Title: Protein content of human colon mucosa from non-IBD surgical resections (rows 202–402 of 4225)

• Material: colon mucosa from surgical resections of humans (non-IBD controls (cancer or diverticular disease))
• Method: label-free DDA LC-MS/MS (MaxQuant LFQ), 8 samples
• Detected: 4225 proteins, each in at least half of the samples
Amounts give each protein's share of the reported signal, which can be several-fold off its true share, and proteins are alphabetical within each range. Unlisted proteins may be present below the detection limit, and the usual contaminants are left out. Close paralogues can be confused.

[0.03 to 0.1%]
• 3-ketoacyl-CoA thiolase, mitochondrial (ACAA2)
• Acetyl-CoA acetyltransferase, mitochondrial (ACAT1)
• Actin-related protein 2 (ACTR2)
• Actin-related protein 3 (ACTR3)
• Adenosylhomocysteinase (AHCY)
• Adenylate kinase 2, mitochondrial (AK2)
• A-kinase anchor protein 12 (AKAP12)
• Aldo-keto reductase family 1 member A1 (AKR1A1)
• Aldo-keto reductase family 1 member B10 (AKR1B10)
• Aldehyde dehydrogenase X, mitochondrial (ALDH1B1)
• 4-trimethylaminobutyraldehyde dehydrogenase (ALDH9A1)
• Annexin A11 (ANXA11)
• AP-1 complex subunit beta-1 (AP1B1)
• Apolipoprotein A-II (APOA2)
• Apolipoprotein A-IV (APOA4)
• Apolipoprotein B-100 (APOB)
• Beta-2-glycoprotein 1 (APOH)
• Rho GDP-dissociation inhibitor 1 (ARHGDIA)
• Rho GDP-dissociation inhibitor 2 (ARHGDIB)
• Actin-related protein 2/3 complex subunit 2 (ARPC2)
• Sodium/potassium-transporting ATPase subunit beta-1 (ATP1B1)
• Sarcoplasmic/endoplasmic reticulum calcium ATPase 2 (ATP2A2)
• ATP synthase F(1) complex subunit gamma, mitochondrial (ATP5F1C)
• ATP synthase F(1) complex subunit delta, mitochondrial (ATP5F1D)
• ATP synthase peripheral stalk subunit d, mitochondrial (ATP5PD)
• ATP synthase peripheral stalk subunit OSCP, mitochondrial (ATP5PO)
• Flavin reductase (NADPH) (BLVRB)
• Calmodulin-3 (CALM3/CALM1/CALM2)
• Calpain-1 catalytic subunit (CAPN1)
• Calpain small subunit 1 (CAPNS1)
• Caveolae-associated protein 1 (CAVIN1)
• T-complex protein 1 subunit beta (CCT2)
• T-complex protein 1 subunit delta (CCT4)
• T-complex protein 1 subunit epsilon (CCT5)
• T-complex protein 1 subunit theta (CCT8)
• CD9 antigen (CD9)
• Cell division control protein 42 homolog (CDC42)
• Cadherin-1 (CDH1)
• Complement factor B (CFB)
• Complement factor H (CFH)
• Chromogranin-A (CHGA)
• Creatine kinase U-type, mitochondrial (CKMT1A)
• Carboxymethylenebutenolidase homolog (CMBL)
• Cytosolic non-specific dipeptidase (CNDP2)
• Coatomer subunit alpha (COPA)
• Coatomer subunit beta (COPB1)
• Coatomer subunit gamma-1 (COPG1)
• Coronin-1A (CORO1A)
• Coactosin-like protein (COTL1)
• Ceruloplasmin (CP)
• Citrate synthase, mitochondrial (CS)
• Cysteine and glycine-rich protein 1 (CSRP1)
• Cystatin-B (CSTB)
• Cathepsin B (CTSB)
• Cytochrome c (CYCS)
• N(G),N(G)-dimethylarginine dimethylaminohydrolase 1 (DDAH1)
• Spliceosome RNA helicase DDX39B (DDX39B)
• ATP-dependent RNA helicase A (DHX9)
• Dihydrolipoyl dehydrogenase, mitochondrial (DLD)
• Dihydropyrimidinase-related protein 2 (DPYSL2)
• Destrin (DSTN)
• Enoyl-CoA hydratase, mitochondrial (ECHS1)
• Elongation factor 1-delta (EEF1D)
• Elongation factor 1-gamma (EEF1G)
• EH domain-containing protein 2 (EHD2)
• Eukaryotic translation initiation factor 3 subunit C (EIF3C/EIF3CL)
• ENSP00000216605
• ENSP00000300933
• ENSP00000383862
• ENSP00000448077
• ENSP00000474153
• ENSP00000477420
• Band 4.1-like protein 2 (EPB41L2)
• Epithelial cell adhesion molecule (EPCAM)
• Bifunctional glutamate/proline--tRNA ligase (EPRS1)
• Eosinophil peroxidase (EPX)
• Endoplasmic reticulum resident protein 29 (ERP29)
• Endoplasmic reticulum resident protein 44 (ERP44)
• Electron transfer flavoprotein subunit alpha, mitochondrial (ETFA)
• Electron transfer flavoprotein subunit beta (ETFB)
• Persulfide dioxygenase ETHE1, mitochondrial (ETHE1)
• Ezrin (EZR)
• Fibrinogen alpha chain (FGA)
• Fumarate hydratase, mitochondrial (FH)
• Four and a half LIM domains protein 1 (FHL1)
• Tissue alpha-L-fucosidase (FUCA1)
• Transcriptional repressor p66-alpha (GATAD2A)
• Vitamin D-binding protein (GC)
• Glutamate dehydrogenase 1, mitochondrial (GLUD1)
• GDP-mannose 4,6 dehydratase (GMDS)
• Guanine nucleotide-binding protein G(i) subunit alpha-2 (GNAI2)
• Guanine nucleotide-binding protein G(I)/G(S)/G(T) subunit beta-1 (GNB1)
• Aspartate aminotransferase, cytoplasmic (GOT1)
• Aspartate aminotransferase, mitochondrial (GOT2)
• Cell surface A33 antigen (GPA33)
• Glutathione S-transferase omega-1 (GSTO1)
• Glutathione S-transferase P (GSTP1)
• Histone H1.0 (H1-0)
• Trifunctional enzyme subunit beta, mitochondrial (HADHB)
• Vigilin (HDLBP)
• Adenosine 5'-monophosphoramidase HINT1 (HINT1)
• High mobility group protein B2 (HMGB2)
• Heterogeneous nuclear ribonucleoprotein A3 (HNRNPA3)
• Heterogeneous nuclear ribonucleoproteins C1/C2 (HNRNPC)
• Heterogeneous nuclear ribonucleoprotein D0 (HNRNPD)
• Heterogeneous nuclear ribonucleoprotein L (HNRNPL)
• Heterogeneous nuclear ribonucleoprotein M (HNRNPM)
• Heterogeneous nuclear ribonucleoprotein R (HNRNPR)
• Heterogeneous nuclear ribonucleoprotein U (HNRNPU)
• Heterochromatin protein 1-binding protein 3 (HP1BP3)
• Heat shock 70 kDa protein 4 (HSPA4)
• Immunoglobulin heavy constant alpha 2 (IGHA2)
• Interleukin enhancer-binding factor 3 (ILF3)
• MICOS complex subunit MIC60 (IMMT)
• Ras GTPase-activating-like protein IQGAP2 (IQGAP2)
• Immunoglobulin J chain (JCHAIN)
• Junction plakoglobin (JUP)
• Far upstream element-binding protein 2 (KHSRP)
• Kinectin (KTN1)
• Galectin-1 (LGALS1)
• LIM domain and actin-binding protein 1 (LIMA1)
• Lamin-B2 (LMNB2)
• Core histone macro-H2A.1 (MACROH2A1)
• Malate dehydrogenase, cytoplasmic (MDH1)
• MOB-like protein phocein (MOB4)
• Cytochrome c oxidase subunit 2 (MT-CO2)
• Myosin light polypeptide 6 (MYL6)
• Myosin light chain kinase, smooth muscle (MYLK)
• Unconventional myosin-Id (MYO1D)
• Normal mucosa of esophagus-specific gene 1 protein (NMES1)
• Puromycin-sensitive aminopeptidase (NPEPPS)
• Nuclear mitotic apparatus protein 1 (NUMA1)
• 2-oxoglutarate dehydrogenase complex component E1 (OGDH)
• Proliferation-associated protein 2G4 (PA2G4)
• Polyadenylate-binding protein 1 (PABPC1)
• PDZ and LIM domain protein 1 (PDLIM1)
• 6-phosphogluconate dehydrogenase, decarboxylating (PGD)
• Phosphoglucomutase-1 (PGM1)
• Prohibitin 1 (PHB1)
• Prohibitin-2 (PHB2)
• Plastin-1 (PLS1)
• Serine/threonine-protein phosphatase 2A 65 kDa regulatory subunit A alpha isoform (PPP2R1A)
• Peroxiredoxin-4 (PRDX4)
• Prolargin (PRELP)
• Glucosidase 2 subunit beta (PRKCSH)
• DNA-dependent protein kinase catalytic subunit (PRKDC)
• Proteasome activator complex subunit 2 (PSME2)
• Glycogen phosphorylase, brain form (PYGB)
• Ras-related protein Rab-11B (RAB11B/RAB11A)
• Ras-related protein Rab-1A (RAB1A)
• Small ribosomal subunit protein RACK1 (RACK1)
• UV excision repair protein RAD23 homolog B (RAD23B)
• GTP-binding nuclear protein Ran (RAN)
• Transforming protein RhoA (RHOA)
• Non-secretory ribonuclease (RNASE2)
• Eosinophil cationic protein (RNASE3)
• Ribonuclease inhibitor (RNH1)
• Large ribosomal subunit protein uL1 (RPL10A)
• Large ribosomal subunit protein uL11 (RPL12)
• Large ribosomal subunit protein eL18 (RPL18)
• Large ribosomal subunit protein uL23 (RPL23A)
• Large ribosomal subunit protein uL3 (RPL3)
• Large ribosomal subunit protein uL4 (RPL4)
• Large ribosomal subunit protein uL18 (RPL5)
• Large ribosomal subunit protein uL30 (RPL7)
• Large ribosomal subunit protein eL8 (RPL7A)
• Large ribosomal subunit protein uL10 (RPLP0)
• Dolichyl-diphosphooligosaccharide--protein glycosyltransferase subunit 2 (RPN2)
• Small ribosomal subunit protein uS17 (RPS11)
• Small ribosomal subunit protein eS12 (RPS12)
• Small ribosomal subunit protein uS9 (RPS16)
• Small ribosomal subunit protein uS13 (RPS18)
• Small ribosomal subunit protein eS19 (RPS19)
• Small ribosomal subunit protein uS5 (RPS2)
• Small ribosomal subunit protein uS10 (RPS20)
• Small ribosomal subunit protein eS1 (RPS3A)
• Small ribosomal subunit protein eS8 (RPS8)
• Small ribosomal subunit protein uS2 (RPSA)
• Protein S100-A11 (S100A11)
• Succinate dehydrogenase [ubiquinone] flavoprotein subunit, mitochondrial (SDHA)
• Alpha-1-antichymotrypsin (SERPINA3)
• Splicing factor, proline- and glutamine-rich (SFPQ)
• Staphylococcal nuclease domain-containing protein 1 (SND1)
• Superoxide dismutase [Mn], mitochondrial (SOD2)
• Serine/arginine-rich splicing factor 1 (SRSF1)
• Hsc70-interacting protein (ST13)
• Stress-induced-phosphoprotein 1 (STIP1)
• Succinate--CoA ligase [ADP/GDP-forming] subunit alpha, mitochondrial (SUCLG1)
• Succinate--CoA ligase [GDP-forming] subunit beta, mitochondrial (SUCLG2)
• Transgelin-2 (TAGLN2)
• T-complex protein 1 subunit alpha (TCP1)
• Tetraspanin-8 (TSPAN8)
• Transthyretin (TTR)
• Cytochrome b-c1 complex subunit 7 (UQCRB)
• Cytochrome b-c1 complex subunit 2, mitochondrial (UQCRC2)
• Non-selective voltage-gated ion channel VDAC1 (VDAC1)
• Vacuolar protein sorting-associated protein 35 (VPS35)
• X-ray repair cross-complementing protein 5 (XRCC5)
• X-ray repair cross-complementing protein 6 (XRCC6)
• Y-box-binding protein 1 (YBX1)
• 14-3-3 protein theta (YWHAQ)